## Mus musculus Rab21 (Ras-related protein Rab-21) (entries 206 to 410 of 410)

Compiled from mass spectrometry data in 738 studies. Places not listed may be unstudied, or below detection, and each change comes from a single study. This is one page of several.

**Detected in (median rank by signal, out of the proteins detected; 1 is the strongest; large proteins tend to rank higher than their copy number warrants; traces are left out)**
lung fibroblasts; rank 2100 of 7100 (1 study)
cardiac outflow tract; rank 2000 of 6200 (1 study)
rectus femoris muscle; rank 1300 of 2700 (1 study)
γδT17 cells; rank 2000 of 6100 (1 study)
intestinal organoids; rank 1700 of 4600 (3 studies, 1700 to 3200)
flexor digitorum brevis muscle; rank 1100 of 1700 (1 study)
liver; rank 1900 of 5200 (73 studies, middle half 1600 to 2300)
prefrontal cortex; rank 2000 of 6200 (3 studies, 1600 to 2100)
cortical GFP-negative cells; rank 1600 of 3900 (2 studies, 1500 to 1800)
peripheral nerve; rank 1400 of 2900 (1 study)
LM3 cells; rank 2000 of 5800 (1 study)
cardiac endothelial cells; rank 1200 of 2100 (1 study)
suprachiasmatic nucleus; rank 1000 of 1500 (1 study)
ileum; rank 2100 of 6100 (1 study)
fetal liver HSPCs; rank 1600 of 3800 (1 study)
blastocyst; rank 1800 of 4300 (4 studies, 690 to 2800)
distal colon; rank 2100 of 6000 (1 study)
dorsal root ganglion macrophages; rank 1200 of 1900 (1 study)
hepatocytes; rank 1900 of 4900 (4 studies, 660 to 3200)
intestine; rank 2400 of 7800 (2 studies, 1900 to 2900)
circle of Willis; rank 1700 of 4000 (1 study)
cecal submucosal edema; rank 1200 of 2100 (1 study)
Pfa1 cells; rank 1700 of 4100 (1 study)
splenic CD4+ T cells; rank 1100 of 1700 (1 study)
neural retina; rank 2200 of 6200 (2 studies, 2000 to 2300)
T-cell blasts; rank 1800 of 4100 (1 study)
proximal colon; rank 2100 of 5900 (1 study)
gastric epithelial cells; rank 1800 of 4400 (1 study)
induced regulatory T cells; rank 1700 of 3800 (1 study)
alveolar type 2 cells; rank 1700 of 3700 (1 study)
bone marrow monocytes; rank 1800 of 4100 (1 study)
T cells; rank 2200 of 6100 (3 studies, 1300 to 3200)
mIMCD-3 cells; rank 2000 of 5100 (2 studies, 1700 to 2200)
testis; rank 2000 of 5200 (9 studies, middle half 1500 to 2400)
skeletal muscle; rank 1700 of 3700 (12 studies, middle half 1400 to 1900)
neural stem cells; rank 1800 of 4000 (3 studies, 710 to 1800)
cortical neurons; rank 2000 of 5200 (8 studies, middle half 1800 to 2400)
kidney cortex; rank 1200 of 1700 (1 study)
NCU10K cells; rank 1700 of 3600 (1 study)
osteoclasts; rank 1700 of 3400 (1 study)
pre-B cells; rank 1600 of 3000 (2 studies, 1000 to 2100)
nucleus accumbens; rank 1200 of 1900 (3 studies, 960 to 1400)
colon epithelial cells; rank 2000 of 4700 (5 studies, 1100 to 2700)
Purkinje cells; rank 1500 of 2600 (1 study)
triceps brachii muscle; rank 1300 of 2000 (1 study)
muscle-tendon junction; rank 1700 of 3400 (1 study)
preMegE bone marrow progenitors; rank 1900 of 4200 (1 study)
small intestine; rank 2300 of 6000 (2 studies, 1800 to 2700)
embryonic cerebral cortex; rank 2300 of 6200 (2 studies, 2000 to 2700)
thalamus; rank 2800 of 8800 (1 study)
pluripotent stem cells; rank 2500 of 7000 (1 study)
lens fiber cells; rank 1400 of 2300 (1 study)
lens; rank 1600 of 3100 (2 studies, 1600 to 1700)
tibialis anterior muscle; rank 1300 of 2000 (3 studies, 560 to 1600)
iKras PDAC cells; rank 2100 of 5100 (1 study)
ovary; rank 2500 of 6900 (2 studies, 2300 to 2700)
spinal cord stem cell cultures; rank 2100 of 4900 (1 study)
fibroblasts; rank 2400 of 6400 (2 studies, 2200 to 2700)
kidney abscess (Mus musculus with Staphylococcus aureus); rank 1400 of 2100 (1 study)
B16 cells; rank 2300 of 5600 (1 study)
pancreatic epithelial cells; rank 2300 of 5400 (1 study)
synovial fluid; rank 1400 of 2000 (1 study)
medial prefrontal cortex; rank 1500 of 2400 (1 study)
pulmonary artery smooth muscle cells; rank 1500 of 2200 (1 study)
neocortex; rank 2300 of 5100 (1 study)
kidney tubules; rank 2500 of 6100 (2 studies, 1600 to 3300)
tendon; rank 1900 of 3600 (1 study)
preCFU-E bone marrow progenitors; rank 2100 of 4400 (1 study)
ML-1 cells; rank 2700 of 7000 (1 study)
spleen T cells; rank 1900 of 3300 (1 study)
Pfa1 embryonic fibroblasts; rank 1700 of 2800 (1 study)
cecum; rank 2200 of 4200 (1 study)
NSC-34 cells; rank 2700 of 6300 (1 study)
sperm; rank 2300 of 4600 (2 studies, 1600 to 3000)
B16-F10 cells; rank 2900 of 7400 (1 study)
kidney medullary cells; rank 2200 of 4200 (1 study)
head; rank 2600 of 5800 (1 study)
cortical neurons (Mus musculus with West Nile virus); rank 2400 of 4800 (1 study)
Th2 cells; rank 2900 of 7200 (2 studies, 2300 to 3600)
back skin; rank 2100 of 3600 (1 study)
liver sinusoidal endothelial cells; rank 2800 of 6500 (1 study)
embryo head; rank 3100 of 7400 (1 study)
spinal cord neural stem cells; rank 2600 of 5400 (1 study)
posterior presomitic mesoderm; rank 3100 of 7400 (1 study)
anterior presomitic mesoderm; rank 3100 of 7500 (1 study)
lymph node T cells; rank 3000 of 7000 (1 study)
somites; rank 3200 of 7500 (1 study)
embryonic stem cells; rank 2600 of 5100 (22 studies, middle half 2300 to 3000)
inhibitory forebrain neurons; rank 2300 of 3800 (1 study)
forepaw; rank 2300 of 3500 (1 study)
intestinal crypts; rank 2500 of 4100 (1 study)
cortical astrocytes; rank 3100 of 6500 (1 study)
gastruloids; rank 3000 of 5000 (1 study)
forebrain; rank 3600 of 7600 (1 study)
submandibular gland; rank 2600 of 3900 (1 study)
sublingual gland; rank 2700 of 3900 (1 study)
spermatogonia; rank 3400 of 5900 (2 studies, 2900 to 3900)
N9 microglia; rank 3500 of 6300 (1 study)
Th17 cells; rank 3100 of 4600 (2 studies, 2100 to 4000)
spermatocytes; rank 3900 of 7000 (1 study)
CGR8 cells; rank 4100 of 6000 (1 study)
MH22a cells; rank 4300 of 6300 (1 study)
mammary xenograft tumor (Homo sapiens with Mus musculus); rank 5200 of 8300 (1 study)

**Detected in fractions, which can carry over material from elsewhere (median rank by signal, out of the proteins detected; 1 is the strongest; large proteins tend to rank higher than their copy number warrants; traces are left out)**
small intestinal epithelial cells, membranes; rank 200 of 6400 (1 study)
mesothelial cells, membranes; rank 350 of 6000 (1 study)
bone marrow-derived macrophages, phagosomes; rank 260 of 2100 (1 study)
bone marrow, membranes; rank 530 of 8500 (1 study)
GT1-7 cells, mitochondria; rank 390 of 3400 (1 study)
hepatic stellate cells, membranes; rank 470 of 3900 (1 study)
bone marrow neutrophils, neutrophil extracellular traps; rank 600 of 4600 (1 study)
GT1-7 cells, light organelle pellet; rank 530 of 3500 (1 study)
heart, membranes; rank 580 of 3800 (2 studies)
E0771 LM2 cells, plasma membrane; rank 550 of 3300 (1 study)
dermal microvascular endothelial cells, extracellular vesicles; rank 550 of 3300 (1 study)
bone marrow neutrophils, neutrophil extracellular traps (Mus musculus with SFTS virus); rank 620 of 4200 (1 study)
RAW264.7 cells, phagosomes; rank 540 of 2800 (1 study)
prefrontal cortex, synaptic membranes; rank 580 of 3100 (1 study)
splenic dendritic cells, plasma membrane; rank 400 of 1400 (1 study)
hippocampus, synaptic membranes; rank 580 of 2900 (1 study)
cerebellum, synaptic membranes; rank 600 of 3000 (1 study)
striatum, synaptic membranes; rank 570 of 2700 (2 studies, 360 to 780)
brain and spinal cord, myelin; rank 750 of 4400 (1 study)
kidney, extracted fraction; rank 560 of 2300 (1 study)
small intestinal epithelial cells, cytosol; rank 850 of 4900 (1 study)
lung, integral membranes; rank 560 of 2200 (1 study)
MH-S cells, extracellular vesicles; rank 820 of 4300 (1 study)
retina, membranes; rank 830 of 4200 (1 study)
brain microvessels, microvascular fragments; rank 1200 of 9100 (1 study)
C2C12 cells, cytoplasm; rank 1100 of 6900 (1 study)
hippocampus, cytosol; rank 1200 of 7800 (1 study)
embryonic fibroblasts, membranes; rank 830 of 3700 (1 study)
cerebral cortex, cytosol; rank 1300 of 8200 (1 study)
heart, decellularized extracellular matrix; rank 750 of 2600 (1 study)
cerebral cortex, synaptosomes; rank 1200 of 6400 (2 studies, 1100 to 1300)
heart, mitochondria; rank 820 of 3000 (1 study)
hippocampus, P2 membrane fraction; rank 830 of 2900 (1 study)
cortical neuron soma, soma; rank 1200 of 5800 (1 study)
hippocampus, synaptosomes; rank 1100 of 4900 (4 studies, 810 to 1400)
brain, extracellular vesicles; rank 960 of 3700 (1 study)
heart left ventricle, soluble fraction; rank 990 of 3800 (1 study)
T-cell blasts, T-cell immunological synaptosomes; rank 920 of 3300 (1 study)
liver, cytoplasm; rank 1300 of 6600 (1 study)
T-cell blasts, exosomes; rank 920 of 3100 (1 study)
cortical neuron neurites, neurites; rank 1100 of 4500 (1 study)
mesothelial cells, cytosol; rank 1100 of 4200 (1 study)
bone marrow, cytoplasm; rank 1500 of 7300 (1 study)
lung, nuclear extract; rank 1500 of 7400 (1 study)
brain, synaptoneurosomes; rank 1200 of 4300 (1 study)
brain, membranes; rank 1200 of 4600 (1 study)
inferior colliculus, synaptosome-enriched P2 fraction; rank 1300 of 4700 (1 study)
striatum, synaptosomes; rank 1900 of 7800 (1 study)
kidney, nuclear extract; rank 1900 of 7200 (1 study)

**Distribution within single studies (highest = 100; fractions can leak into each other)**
2-cell embryo 100, 1-cell embryo 99, germinal vesicle oocytes 94, metaphase II oocytes 93, down to blastocyst 18
spleen 100, kidney 88, lung 71, thymus 34
4-cell embryo 100, late 2-cell embryo 98, MII oocytes 96, late 1-cell embryo 84, down to blastocyst 24
lung 100, brain 98, stomach 82, gonadal adipose tissue 79, down to small intestine 23
dorsal spinal cord 100, sciatic nerve 71, dorsal root ganglion 43, paw skin 22
fractions of 4T1 cells: small extracellular vesicles 100, large extracellular vesicles 98, 2800 g pellet 91, blebbisomes 48, down to motile vesicles 22

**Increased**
forepaws of mice; RDEB vs wild type, 3-4 weeks old: 2.6× (n=3)
neutrophils differentiated from mouse Hoxb8 cells for 4 days vs mouse Hoxb8 cell-derived progenitors, before differentiation; day 4 neutrophils vs day 0 progenitors, control cells: 3× (n=3)
kidney of C57BL/6J mice; 4 weeks vs 1 week of age: 1.6× (n=10)
ultrapure mitochondria isolated from liver of adult male C57BL/6N mice on a chow diet; IMT vs vehicle, both on a chow diet: 1.5× (n=3)
cultured primary mouse mast cells; IgE and IL-4 vs untreated: 1.5× (n=4)
matrix vesicles isolated from extracellular matrix of MC3T3-E1 mouse osteoblast cultures; day 21 vs day 7 of osteogenic differentiation: 1.3× (n=3)
mouse embryonic fibroblast (MEF) cells; osmotic stress (sucrose 450 mosm/L, 24 h) vs control medium, both Bpgm knockdown: 1.6× (n=5)
neocortex lysate of CD-1 mice; E15.5 vs E14: 1.5× (n=3)
mouse NIH-3T3 fibroblasts; valinomycin with oleic acid vs valinomycin alone: 1.7× (n=3)
mouse NIH/3T3 fibroblasts; cycloheximide vs control: 1.7× (n=4)
pancreatic islets of female mice; beta-cell Vps41 knockout vs floxed control: 1.5× (n=3)
islets of Langerhans from young adult mice; beta-cell Atg7 knockout vs littermate control: 1.4× (n=3)
sorted male germ cells from mouse testis; zygotene vs leptotene spermatocytes: 2.1× (n=3)
spleen of C57BL/6J mice; 4 weeks vs 1 week of age: 1.8× (n=10)

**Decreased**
primary B cells from mouse lymph nodes, activated in culture; LPS + IL-4 stimulation vs naive: 1.7× (n=3)
B cells purified from lymph nodes of adult C57BL/6 mice; anti-IgM + anti-CD40 + IL-4 (40 h) vs naive: 1.7× (n=3)
B cells purified from lymph nodes of adult C57BL/6 mice; anti-IgM + IL-4 (40 h) vs naive: 2.1× (n=3)
blastocysts from C57BL/6J female x PWK/PhJ male mice, cultured in vitro from 8-cell embryos vs full-grown oocytes of C57BL/6J female mice; blastocyst vs full-grown oocyte: 11× (n=2)
sorted CD45-intermediate B220-intermediate IgM-negative pro- and pre-B cell precursors from bone marrow of mice; leukemia with heterozygous mutant IL7R vs control pro/pre-B cells: 1.6× (n=3)
sorted CD45-intermediate B220-intermediate IgM-negative pro- and pre-B cell precursors from bone marrow of mice; leukemia with homozygous mutant IL7R vs control pro/pre-B cells: 2.3× (n=3)
mouse embryonic fibroblasts and early iPSC colonies during reprogramming with Yamanaka factors; day 3 vs day 0 of reprogramming, wild-type: 1.8× (n=3)
mouse embryonic fibroblasts and early iPSC colonies during reprogramming with Yamanaka factors; day 3 vs day 0 of reprogramming, CYLD-deficient: 1.6× (n=3)
hearts of mice; Rbm20-R636Q homozygous (DCM) vs wild type, both given PBS: 1.3× (n=4)
lung of adult male C57BL/6 mice; LPS plus insulin vs saline control: quantified only in control (n=3)
lung tissue of mice; bleomycin vs saline, in Vcan heterozygous mice: 1.5× (n=3)
oocyte-like cells (mini-oocytes) induced in culture from mouse embryonic stem cells vs fully grown oocytes collected from ovaries of mice; 8F mini-oocytes (day 21) vs in vivo fully grown oocytes: 1.5× (n=3)
mouse oocytes and pre-implantation embryos, zona pellucida removed; morula vs 8-cell embryo: 1.7× (n=2)
superior mesenteric artery of 14-week-old mice; smooth muscle-specific LRP1 knockout vs wild type: 1.8× (n=4)

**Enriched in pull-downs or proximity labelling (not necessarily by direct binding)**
streptavidin pull-downs of V5-FZD4-BioID from mouse bEnd.3 brain endothelial cells vs streptavidin pull-downs of GFP-BioID from mouse bEnd.3 brain endothelial cells; FZD4-BioID pull-down vs GFP-BioID pull-down: 2.8× (n=2)
BiCAP GFP-trap pull-downs of FAM134B1-Venus fragment complexes from C2C12 myotubes; doxycycline-induced V2 complementation vs no doxycycline: 2.9× (n=4)
chromatin immunoprecipitates from formaldehyde-crosslinked lung of C57BL/6N mice; CLOCK pull-down vs IgG control, ZT4: quantified only in CLOCK ZT4 (n=3)

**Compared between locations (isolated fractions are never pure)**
extracellular vesicles from mouse 4T1 breast cancer cells; MoVes vs small EVs: 3.7× lower (n=3)
extracellular vesicles from mouse 4T1 breast cancer cells; MoVes vs large EVs: 4.5× lower (n=3)
Mus musculus; brain capillary fraction vs whole brain lysate: 1.8× lower (n=4)
Mus musculus; dorsal spinal cord vs dorsal root ganglia: 2.3× higher (n=6)
Mus musculus; kidney vs brain: 1.4× lower (n=2)
Mus musculus nuclear extract; kidney vs liver, ZT4: 1.7× higher (n=3)
Mus musculus nuclear extract; kidney vs liver, ZT10: 2.3× higher (n=3)
Mus musculus; liver vs brain: 1.7× lower (n=2)
Mus musculus nuclear extract; lung vs liver, ZT7: 2.4× higher (n=3)
Mus musculus nuclear extract; lung vs liver, ZT10: 2.3× higher (n=3)
Mus musculus; pDC vs cDC1: 2× higher (n=4)
Mus musculus T-cell blasts; TIS vs parental cell lysate: 3.7× higher (n=3)
Mus musculus T-cell blasts; exosomes vs parental cell lysate: 4.9× higher (n=3)
Mus musculus T-cell blasts; TIS vs parental cell lysate: 4.5× higher (n=3)
Mus musculus T-cell blasts; exosomes vs parental cell lysate: 8.2× higher (n=3)
Mus musculus; thymus vs spleen: 3× lower (n=3)